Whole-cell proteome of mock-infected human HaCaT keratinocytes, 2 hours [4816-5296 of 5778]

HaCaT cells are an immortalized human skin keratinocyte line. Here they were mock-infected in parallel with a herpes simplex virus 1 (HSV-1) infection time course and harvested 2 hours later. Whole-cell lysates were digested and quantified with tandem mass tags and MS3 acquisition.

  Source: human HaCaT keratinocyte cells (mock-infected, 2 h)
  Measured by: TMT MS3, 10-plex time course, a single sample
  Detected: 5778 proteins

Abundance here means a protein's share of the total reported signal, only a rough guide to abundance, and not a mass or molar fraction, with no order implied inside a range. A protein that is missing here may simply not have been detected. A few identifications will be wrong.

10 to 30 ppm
  AAAS Aladin
  ABCC5 ATP-binding cassette sub-family C member 5
  ABL1 Tyrosine-protein kinase ABL1
  ACAA2 3-ketoacyl-CoA thiolase, mitochondrial
  ACAP3 Arf-GAP with coiled-coil, ANK repeat and PH domain-containing protein 3
  ACOT8 Acyl-coenzyme A thioesterase 8
  ACTR1A Alpha-centractin
  ACY1 Aminoacylase-1
  ADO 2-aminoethanethiol dioxygenase
  AK6 Adenylate kinase isoenzyme 6
  ALDH6A1 Methylmalonate-semialdehyde/malonate-semialdehyde dehydrogenase [acylating], mitochondrial
  ALKBH1 Nucleic acid dioxygenase ALKBH1
  ALMS1 Centrosome-associated protein ALMS1
  ALS2 Alsin
  AMFR E3 ubiquitin-protein ligase AMFR
  ANGEL2 Protein angel homolog 2
  ANK2 Ankyrin-2
  ANKZF1 tRNA endonuclease ANKZF1
  AP1G2 AP-1 complex subunit gamma-like 2
  AP1S2 AP-1 complex subunit sigma-2
  AP4E1 AP-4 complex subunit epsilon-1
  AP4M1 AP-4 complex subunit mu-1
  AP5M1 AP-5 complex subunit mu-1
  ARB2A Cotranscriptional regulator ARB2A
  ARHGAP11A Rho GTPase-activating protein 11A
  ARHGAP19 Rho GTPase-activating protein 19
  ARHGEF28 Rho guanine nucleotide exchange factor 28
  ARHGEF37 Rho guanine nucleotide exchange factor 37
  ARID4A AT-rich interactive domain-containing protein 4A
  ARL6IP4 ADP-ribosylation factor-like protein 6-interacting protein 4
  ARMH3 Armadillo-like helical domain-containing protein 3
  ARRB2 Beta-arrestin-2
  ASAH1 Acid ceramidase
  ATG4B Cysteine protease ATG4B
  ATG5 Autophagy protein 5
  ATP8B1 Phospholipid-transporting ATPase IC
  ATRIP ATR-interacting protein
  ATRN Attractin
  ATXN7L3B Ataxin-7-like protein 3B
  BAG4 BAG family molecular chaperone regulator 4
  BAHD1 Bromo adjacent homology domain-containing 1 protein
  BCAS3 BCAS3 microtubule associated cell migration factor
  BCAT2 Branched-chain-amino-acid aminotransferase, mitochondrial
  BCKDHB 2-oxoisovalerate dehydrogenase subunit beta, mitochondrial
  BCOR BCL-6 corepressor
  BDH2 Dehydrogenase/reductase SDR family member 6
  BORCS6 BLOC-1-related complex subunit 6
  BORCS8 BLOC-1-related complex subunit 8
  BRCC3 Lys-63-specific deubiquitinase BRCC36
  C1orf50 Uncharacterized protein C1orf50
  C5orf22 UPF0489 protein C5orf22
  CALCOCO1 Calcium-binding and coiled-coil domain-containing protein 1
  CAMK2G Calcium/calmodulin-dependent protein kinase type II subunit gamma
  CBS Cystathionine beta-synthase
  CCDC34 Coiled-coil domain-containing protein 34
  CCP110 Centriolar coiled-coil protein of 110 kDa
  CD58 Lymphocyte function-associated antigen 3
  CD81 CD81 antigen
  CDC25C M-phase inducer phosphatase 3
  CDC42EP1 Cdc42 effector protein 1
  CDCA8 Borealin
  CDK16 Cyclin-dependent kinase 16
  CEP192 Centrosomal protein of 192 kDa
  CEP83 Centrosomal protein of 83 kDa
  CEP89 Centrosomal protein of 89 kDa
  CES2 Cocaine esterase
  CHCHD2 Coiled-coil-helix-coiled-coil-helix domain-containing protein 2
  CHCHD4 Mitochondrial intermembrane space import and assembly protein 40
  CHML Rab proteins geranylgeranyltransferase component A 2
  CHRAC1 Chromatin accessibility complex protein 1
  CHST14 Carbohydrate sulfotransferase 14
  CLASRP CLK4-associating serine/arginine rich protein
  CLMN Calmin
  CLN5 Bis(monoacylglycero)phosphate synthase CLN5
  CMTR2 Cap-specific mRNA (nucleoside-2'-O-)-methyltransferase 2
  CNNM2 Metal transporter CNNM2
  COA5 Cytochrome c oxidase assembly factor 5
  COG8 Conserved oligomeric Golgi complex subunit 8
  COPRS Coordinator of PRMT5 and differentiation stimulator
  COPS7A COP9 signalosome complex subunit 7a
  COPS8 COP9 signalosome complex subunit 8
  CPS1 Carbamoyl-phosphate synthase [ammonia], mitochondrial
  CRBN Protein cereblon
  CRELD2 Protein disulfide isomerase CRELD2
  CRTC3 CREB-regulated transcription coactivator 3
  CSRP2 Cysteine and glycine-rich protein 2
  CTNNBIP1 Beta-catenin-interacting protein 1
  CYSRT1 Cysteine-rich tail protein 1
  CYTH3 Cytohesin-3
  DCBLD2 Discoidin, CUB and LCCL domain-containing protein 2
  DCP1A mRNA-decapping enzyme 1A
  DDA1 DET1- and DDB1-associated protein 1
  DDRGK1 DDRGK domain-containing protein 1
  DDX52 Probable ATP-dependent RNA helicase DDX52
  DDX60L Probable ATP-dependent RNA helicase DDX60-like
  DEF6 Differentially expressed in FDCP 6 homolog
  DESI1 Desumoylating isopeptidase 1
  DHRS7 Dehydrogenase/reductase SDR family member 7
  DNA2 DNA replication ATP-dependent helicase/nuclease DNA2
  DOHH Deoxyhypusine hydroxylase
  DROSHA Ribonuclease 3
  DUSP11 RNA/RNP complex-1-interacting phosphatase
  E2F4 Transcription factor E2F4
  ECE1 Endothelin-converting enzyme 1
  ECM1 Extracellular matrix protein 1
  EFCAB7 EF-hand calcium-binding domain-containing protein 7
  EFEMP1 EGF-containing fibulin-like extracellular matrix protein 1
  EIF1AD Probable RNA-binding protein EIF1AD
  EIF4EBP1 Eukaryotic translation initiation factor 4E-binding protein 1
  ELAC1 Zinc phosphodiesterase ELAC protein 1
  ELAVL2 ELAV-like protein 2
  ELMO2 Engulfment and cell motility protein 2
  EMB Embigin
  ENDOG Endonuclease G, mitochondrial
  EPHX2 Bifunctional epoxide hydrolase 2
  ESS2 Splicing factor ESS-2 homolog
  ETFDH Electron transfer flavoprotein-ubiquinone oxidoreductase, mitochondrial
  ETNK1 Ethanolamine kinase 1
  ETS1 Protein C-ets-1
  EXOSC1 Exosome complex component CSL4
  EXOSC2 Exosome complex component RRP4
  EYA3 Protein phosphatase EYA3
  FAAP100 Fanconi anemia core complex-associated protein 100
  FAF2 FAS-associated factor 2
  FAM204A Protein FAM204A
  FANCB Fanconi anemia group B protein
  FARP2 FERM, ARHGEF and pleckstrin domain-containing protein 2
  FBP2 Fructose-1,6-bisphosphatase isozyme 2
  FBXO7 F-box only protein 7
  FCF1 rRNA-processing protein FCF1 homolog
  FGD1 FYVE, RhoGEF and PH domain-containing protein 1
  FHOD3 FH1/FH2 domain-containing protein 3
  FIG4 Polyphosphoinositide phosphatase
  FILIP1L Filamin A-interacting protein 1-like
  FITM2 Acyl-coenzyme A diphosphatase FITM2
  FOCAD Focadhesin
  FPGS Folylpolyglutamate synthase, mitochondrial
  FPGT Fucose-1-phosphate guanylyltransferase
  FRK Tyrosine-protein kinase FRK
  FRMD5 FERM domain-containing protein 5
  FSAF1 40S small subunit processome assembly factor 1
  FTSJ1 tRNA (cytidine(32)/guanosine(34)-2'-O)-methyltransferase
  FXN Frataxin, mitochondrial
  GEMIN7 Gem-associated protein 7
  GLB1 Beta-galactosidase
  GNG12 Guanine nucleotide-binding protein G(I)/G(S)/G(O) subunit gamma-12
  GOLM2 Protein GOLM2
  GON4L GON-4-like protein
  GON7 EKC/KEOPS complex subunit GON7
  GPATCH11 G patch domain-containing protein 11
  GPN1 GPN-loop GTPase 1
  GPX2 Glutathione peroxidase 2
  GRAMD2B GRAM domain-containing protein 2B
  GRAMD4 GRAM domain-containing protein 4
  GRPEL2 GrpE protein homolog 2, mitochondrial
  GSDME Gasdermin-E
  GTF3A Transcription factor IIIA
  GTF3C6 General transcription factor 3C polypeptide 6
  GTPBP6 Putative GTP-binding protein 6
  GULP1 PTB domain-containing engulfment adapter protein 1
  GZF1 GDNF-inducible zinc finger protein 1
  H2AC21 Histone H2A type 2-B
  H6PD GDH/6PGL endoplasmic bifunctional protein
  HAUS3 HAUS augmin-like complex subunit 3
  HAUS7 HAUS augmin-like complex subunit 7
  HAUS8 HAUS augmin-like complex subunit 8
  HCFC2 Host cell factor 2
  HDAC4 Histone deacetylase 4
  HEXIM1 Protein HEXIM1
  HIKESHI Protein Hikeshi
  HIRA Protein HIRA
  HLA-C HLA class I histocompatibility antigen, C alpha chain
  HOXC10 Homeobox protein Hox-C10
  HPS5 BLOC-2 complex member HPS5
  HS1BP3 HCLS1-binding protein 3
  HTRA2 Serine protease HTRA2, mitochondrial
  HUS1 Checkpoint protein HUS1
  IAH1 Isoamyl acetate-hydrolyzing esterase 1 homolog
  ICE2 Little elongation complex subunit 2
  IFT172 Intraflagellar transport protein 172 homolog
  IFT46 Intraflagellar transport protein 46 homolog
  IFT57 Intraflagellar transport protein 57 homolog
  IFT88 Intraflagellar transport protein 88 homolog
  IGF2 Insulin-like growth factor 2
  IGFBP6 Insulin-like growth factor-binding protein 6
  IKBKB Inhibitor of nuclear factor kappa-B kinase subunit beta
  IL17RA Interleukin-17 receptor A
  ILRUN Protein ILRUN
  ING1 Inhibitor of growth protein 1
  ING4 Inhibitor of growth protein 4
  INPP5A Inositol polyphosphate-5-phosphatase A
  INPP5B Type II inositol 1,4,5-trisphosphate 5-phosphatase
  IRGQ Immunity-related GTPase family Q protein
  IRS1 Insulin receptor substrate 1
  ITPKC Inositol-trisphosphate 3-kinase C
  JADE2 E3 ubiquitin-protein ligase Jade-2
  JMY Junction-mediating and -regulatory protein
  JUND Transcription factor JunD
  KANK1 KN motif and ankyrin repeat domain-containing protein 1
  KAT2A Histone acetyltransferase KAT2A
  KAT6B Histone acetyltransferase KAT6B
  KCMF1 E3 ubiquitin-protein ligase KCMF1
  KCNJ15 ATP-sensitive inward rectifier potassium channel 15
  KDM5C Lysine-specific demethylase 5C
  KDM6A Lysine-specific demethylase 6A
  KLF3 Krueppel-like factor 3
  KLHL13 Kelch-like protein 13
  KMT2B Histone-lysine N-methyltransferase 2B
  KMT2C Histone-lysine N-methyltransferase 2C
  KRIT1 Krev interaction trapped protein 1
  L1RE1 LINE-1 retrotransposable element ORF1 protein
  LAMA2 Laminin subunit alpha-2
  LAMTOR2 Ragulator complex protein LAMTOR2
  LATS1 Serine/threonine-protein kinase LATS1
  LCMT2 tRNA wybutosine-synthesizing protein 4
  LGALSL Galectin-related protein
  LIMK2 LIM domain kinase 2
  LMBRD2 G-protein coupled receptor-associated protein LMBRD2
  LONP2 Lon protease homolog 2, peroxisomal
  LPCAT4 Lysophospholipid acyltransferase LPCAT4
  LRCH1 Leucine-rich repeat and calponin homology domain-containing protein 1
  LRP1 Prolow-density lipoprotein receptor-related protein 1
  LRRC41 Leucine-rich repeat-containing protein 41
  LUC7L Putative RNA-binding protein Luc7-like 1
  LYPD3 Ly6/PLAUR domain-containing protein 3
  MAB21L4 Protein mab-21-like 4
  MAFF Transcription factor MafF
  MAGED1 Melanoma-associated antigen D1
  MAPK8IP3 C-Jun-amino-terminal kinase-interacting protein 3
  MBD1 Methyl-CpG-binding domain protein 1
  MCM9 DNA helicase MCM9
  MED22 Mediator of RNA polymerase II transcription subunit 22
  MED30 Mediator of RNA polymerase II transcription subunit 30
  METTL26 Methyltransferase-like 26
  METTL5 rRNA N(6)-adenosine-methyltransferase METTL5
  MGAT2 Alpha-1,6-mannosyl-glycoprotein 2-beta-N-acetylglucosaminyltransferase
  MICAL2 [F-actin]-monooxygenase MICAL2
  MIS12 Protein MIS12 homolog
  MLF2 Myeloid leukemia factor 2
  MLYCD Malonyl-CoA decarboxylase, mitochondrial
  MND1 Meiotic nuclear division protein 1 homolog
  MTA3 Metastasis-associated protein MTA3
  MTF2 Metal-response element-binding transcription factor 2
  MTFMT Methionyl-tRNA formyltransferase, mitochondrial
  MTUS2 Microtubule-associated tumor suppressor candidate 2
  MUC19 Mucin-19
  MUL1 Mitochondrial ubiquitin ligase activator of NFKB 1
  MUS81 Structure-specific endonuclease subunit MUS81
  MXRA5 Matrix-remodeling-associated protein 5
  MXRA7 Matrix-remodeling-associated protein 7
  MYO9A Unconventional myosin-IXa
  NCAPG2 Condensin-2 complex subunit G2
  NCSTN Nicastrin
  NDUFA11 NADH dehydrogenase [ubiquinone] 1 alpha subcomplex subunit 11
  NDUFA12 NADH dehydrogenase [ubiquinone] 1 alpha subcomplex subunit 12
  NDUFA13 NADH dehydrogenase [ubiquinone] 1 alpha subcomplex subunit 13
  NDUFB8 NADH dehydrogenase [ubiquinone] 1 beta subcomplex subunit 8, mitochondrial
  NEPRO Nucleolus and neural progenitor protein
  NHSL1 NHS-like protein 1
  NIPSNAP3A Protein NipSnap homolog 3A
  NMRAL1 NmrA-like family domain-containing protein 1
  NOTCH2 Neurogenic locus notch homolog protein 2
  NRP2 Neuropilin-2
  NTHL1 Endonuclease III-like protein 1
  NUDT8 Mitochondrial coenzyme A diphosphatase NUDT8
  ODR4 Protein odr-4 homolog
  OSBPL5 Oxysterol-binding protein-related protein 5
  OTUD5 OTU domain-containing protein 5
  OVCA2 Esterase OVCA2
  PAK4 Serine/threonine-protein kinase PAK 4
  PANK2 Pantothenate kinase 2, mitochondrial
  PARP16 Protein mono-ADP-ribosyltransferase PARP16
  PBX1 Pre-B-cell leukemia transcription factor 1
  PCBD1 Pterin-4-alpha-carbinolamine dehydratase
  PCTP Phosphatidylcholine transfer protein
  PDCD6 Programmed cell death protein 6
  PDE5A cGMP-specific 3',5'-cyclic phosphodiesterase
  PDE6D Retinal rod rhodopsin-sensitive cGMP 3',5'-cyclic phosphodiesterase subunit delta
  PDSS2 All trans-polyprenyl-diphosphate synthase PDSS2
  PEF1 Peflin
  PEX5 Peroxisomal targeting signal 1 receptor
  PHF23 PHD finger protein 23
  PIK3C2B Phosphatidylinositol 4-phosphate 3-kinase C2 domain-containing subunit beta
  PIK3CA Phosphatidylinositol 4,5-bisphosphate 3-kinase catalytic subunit alpha isoform
  PISD Phosphatidylserine decarboxylase proenzyme, mitochondrial
  PLCD3 1-phosphatidylinositol 4,5-bisphosphate phosphodiesterase delta-3
  PLEKHF1 Pleckstrin homology domain-containing family F member 1
  POLG DNA polymerase subunit gamma-1
  POLR2L DNA-directed RNA polymerases I, II, and III subunit RPABC5
  PPDPF Pancreatic progenitor cell differentiation and proliferation factor
  PPP1R37 Protein phosphatase 1 regulatory subunit 37
  PPP4R2 Serine/threonine-protein phosphatase 4 regulatory subunit 2
  PPRC1 Peroxisome proliferator-activated receptor gamma coactivator-related protein 1
  PRDM2 PR domain zinc finger protein 2
  PRKCD Protein kinase C delta type
  PRKCZ Protein kinase C zeta type
  PRMT7 Protein arginine N-methyltransferase 7
  PROCR Endothelial protein C receptor
  PROSER2 Proline and serine-rich protein 2
  PRR11 Proline-rich protein 11
  PRXL2B Prostamide/prostaglandin F synthase
  PSMB10 Proteasome subunit beta type-10
  PSMB8 Proteasome subunit beta type-8
  PSMC3IP Homologous-pairing protein 2 homolog
  PSMG4 Proteasome assembly chaperone 4
  PTP4A2 Protein tyrosine phosphatase type IVA 2
  PTPRF Receptor-type tyrosine-protein phosphatase F
  PTTG1IP Pituitary tumor-transforming gene 1 protein-interacting protein
  PYGO2 Pygopus homolog 2
  PYROXD1 Pyridine nucleotide-disulfide oxidoreductase domain-containing protein 1
  RAB24 Ras-related protein Rab-24
  RAB33B Ras-related protein Rab-33B
  RAB3IP Rab-3A-interacting protein
  RABGGTB Geranylgeranyl transferase type-2 subunit beta
  RAD51C DNA repair protein RAD51 homolog 3
  RAD54B DNA repair and recombination protein RAD54B
  RANGRF Ran guanine nucleotide release factor
  RAP2C Ras-related protein Rap-2c
  RAPGEF1 Rap guanine nucleotide exchange factor 1
  RBAK RB-associated KRAB zinc finger protein
  RBCK1 RanBP-type and C3HC4-type zinc finger-containing protein 1
  RBM12B RNA-binding protein 12B
  RBM23 Probable RNA-binding protein 23
  RBM47 RNA-binding protein 47
  RBPJ Recombining binding protein suppressor of hairless
  RELB Transcription factor RelB
  REST RE1-silencing transcription factor
  RFK Riboflavin kinase
  RFXAP Regulatory factor X-associated protein
  RGS10 Regulator of G-protein signaling 10
  RIPK4 Receptor-interacting serine/threonine-protein kinase 4
  RMDN2 Regulator of microtubule dynamics protein 2
  RMI1 RecQ-mediated genome instability protein 1
  RMND5A E3 ubiquitin-protein transferase RMND5A
  RNASEL 2-5A-dependent ribonuclease
  RNF10 E3 ubiquitin-protein ligase RNF10
  RNF126 E3 ubiquitin-protein ligase RNF126
  RNF14 E3 ubiquitin-protein ligase RNF14
  RNF168 E3 ubiquitin-protein ligase RNF168
  RNF220 E3 ubiquitin-protein ligase RNF220
  RPP25L Ribonuclease P protein subunit p25-like protein
  RPS6KC1 Ribosomal protein S6 kinase delta-1
  RPUSD3 Mitochondrial mRNA pseudouridine synthase RPUSD3
  RRAS Ras-related protein R-Ras
  RTN3 Reticulon-3
  RWDD2B RWD domain-containing protein 2B
  RWDD3 RWD domain-containing protein 3
  SDR16C5 Epidermal retinol dehydrogenase 2
  SEC22A Vesicle-trafficking protein SEC22a
  SELENOF Selenoprotein F
  SEMA7A Semaphorin-7A
  SENP1 Sentrin-specific protease 1
  SENP6 Sentrin-specific protease 6
  SERF2 Small EDRK-rich factor 2
  SERGEF Secretion-regulating guanine nucleotide exchange factor
  SETD7 Histone-lysine N-methyltransferase SETD7
  SHOC2 Leucine-rich repeat protein SHOC-2
  SIK2 Serine/threonine-protein kinase SIK2
  SIRT3 NAD-dependent protein deacetylase sirtuin-3, mitochondrial
  SLBP Histone RNA hairpin-binding protein
  SLC12A4 Solute carrier family 12 member 4
  SLC29A1 Equilibrative nucleoside transporter 1
  SLC30A9 Proton-coupled zinc antiporter SLC30A9, mitochondrial
  SLC39A14 Metal cation symporter ZIP14
  SLC43A3 Equilibrative nucleobase transporter 1
  SLC4A2 Anion exchange protein 2
  SLC4A7 Sodium bicarbonate cotransporter 3
  SMG8 Nonsense-mediated mRNA decay factor SMG8
  SMTN Smoothelin
  SMURF2 E3 ubiquitin-protein ligase SMURF2
  SMYD3 Histone-lysine N-methyltransferase SMYD3
  SNX18 Sorting nexin-18
  SNX29 Sorting nexin-29
  SP1 Transcription factor Sp1
  SP3 Transcription factor Sp3
  SRA1 Steroid receptor RNA activator 1
  SRBD1 S1 RNA-binding domain-containing protein 1
  SRC Proto-oncogene tyrosine-protein kinase Src
  SRSF10 Serine/arginine-rich splicing factor 10
  SRSF8 Serine/arginine-rich splicing factor 8
  SSH2 Protein phosphatase Slingshot homolog 2
  SSR3 Translocon-associated protein subunit gamma
  STAT2 Signal transducer and activator of transcription 2
  STIM2 Stromal interaction molecule 2
  STXBP4 Syntaxin-binding protein 4
  SUCO SUN domain-containing ossification factor
  SVBP Small vasohibin-binding protein
  SYNJ1 Synaptojanin-1
  SYNJ2 Synaptojanin-2
  SYTL1 Synaptotagmin-like protein 1
  TAB1 TGF-beta-activated kinase 1 and MAP3K7-binding protein 1
  TAB3 TGF-beta-activated kinase 1 and MAP3K7-binding protein 3
  TAF12 Transcription initiation factor TFIID subunit 12
  TAF2 Transcription initiation factor TFIID subunit 2
  TAF3 Transcription initiation factor TFIID subunit 3
  TAF4 Transcription initiation factor TFIID subunit 4
  TAF5L TAF5-like RNA polymerase II p300/CBP-associated factor-associated factor 65 kDa subunit 5L
  TASP1 Threonine aspartase 1
  TATDN3 Deoxyribonuclease TATDN3
  TBCC Tubulin-specific chaperone C
  TCEA2 Transcription elongation factor A protein 2
  TCF3 Transcription factor E2-alpha
  TDP1 Tyrosyl-DNA phosphodiesterase 1
  TEX2 Testis-expressed protein 2
  TFAP2A Transcription factor AP-2-alpha
  TFAP4 Transcription factor AP-4
  TFCP2 Alpha-globin transcription factor CP2
  TGFB1 Transforming growth factor beta-1 proprotein
  THAP12 52 kDa repressor of the inhibitor of the protein kinase
  THOC7 THO complex subunit 7
  TINF2 TERF1-interacting nuclear factor 2
  TM7SF3 Transmembrane 7 superfamily member 3
  TMA7 Translation machinery-associated protein 7
  TMED1 Transmembrane emp24 domain-containing protein 1
  TMED8 Protein TMED8
  TMEM192 Transmembrane protein 192
  TNIP1 TNFAIP3-interacting protein 1
  TOGARAM1 TOG array regulator of axonemal microtubules protein 1
  TPRG1L Tumor protein p63-regulated gene 1-like protein
  TRA2A Transformer-2 protein homolog alpha
  TRAF3IP1 TRAF3-interacting protein 1
  TRAPPC11 Trafficking protein particle complex subunit 11
  TRAPPC3 Trafficking protein particle complex subunit 3
  TRIM38 E3 ubiquitin-protein ligase TRIM38
  TRMT10A tRNA methyltransferase 10 homolog A
  TRPC4AP Short transient receptor potential channel 4-associated protein
  TRPM7 Transient receptor potential cation channel subfamily M member 7
  TRUB2 Pseudouridylate synthase TRUB2, mitochondrial
  TSEN54 tRNA-splicing endonuclease subunit Sen54
  TTC14 Tetratricopeptide repeat protein 14
  TUBGCP5 Gamma-tubulin complex component 5
  TUSC3 Dolichyl-diphosphooligosaccharide--protein glycosyltransferase subunit TUSC3
  TYW5 tRNA wybutosine-synthesizing protein 5
  UBAC2 Ubiquitin-associated domain-containing protein 2
  UBE2F NEDD8-conjugating enzyme UBE2F
  UBE3C Ubiquitin-protein ligase E3C
  UBOX5 RING finger protein 37
  UFSP2 Ufm1-specific protease 2
  UPF3A Regulator of nonsense transcripts 3A
  USP1 Ubiquitin carboxyl-terminal hydrolase 1
  USP11 Ubiquitin carboxyl-terminal hydrolase 11
  VARS2 Valine--tRNA ligase, mitochondrial
  VCPKMT Protein N-lysine methyltransferase METTL21D
  VEZF1 Vascular endothelial zinc finger 1
  VMA12 Vacuolar ATPase assembly protein VMA12
  VPS13D Intermembrane lipid transfer protein VPS13D
  VPS35L VPS35 endosomal protein-sorting factor-like
  VPS52 Vacuolar protein sorting-associated protein 52 homolog
  VPS72 Vacuolar protein sorting-associated protein 72 homolog
  VPS8 Vacuolar protein sorting-associated protein 8 homolog
  WDR13 WD repeat-containing protein 13
  WDR20 WD repeat-containing protein 20
  WDR41 WD repeat-containing protein 41
  WDR48 WD repeat-containing protein 48
  WDR62 WD repeat-containing protein 62
  WDR7 WD repeat-containing protein 7
  WDR91 WD repeat-containing protein 91
  WDSUB1 WD repeat, SAM and U-box domain-containing protein 1
  WEE1 Wee1-like protein kinase
  WRAP53 Telomerase Cajal body protein 1
  WWC1 Protein KIBRA
  WWTR1 WW domain-containing transcription regulator protein 1
  XPA DNA repair protein complementing XP-A cells
  XPO6 Exportin-6
  YEATS4 YEATS domain-containing protein 4
  YIPF3 Protein YIPF3
  YOD1 Ubiquitin thioesterase OTU1
  YRDC Threonylcarbamoyl-AMP synthase
  ZBED5 Zinc finger BED domain-containing protein 5
  ZCCHC14 Zinc finger CCHC domain-containing protein 14
  ZCCHC17 Zinc finger CCHC domain-containing protein 17
  ZCCHC4 rRNA N(6)-adenosine-methyltransferase ZCCHC4
  ZDHHC13 Palmitoyltransferase ZDHHC13
  ZDHHC20 Palmitoyltransferase ZDHHC20
  ZFPL1 Zinc finger protein-like 1
  ZFYVE21 Zinc finger FYVE domain-containing protein 21
  ZHX2 Zinc fingers and homeoboxes protein 2
  ZNF280D Zinc finger protein 280D
  ZNF385A Zinc finger protein 385A
  ZNF687 Zinc finger protein 687
  ZNF800 Zinc finger protein 800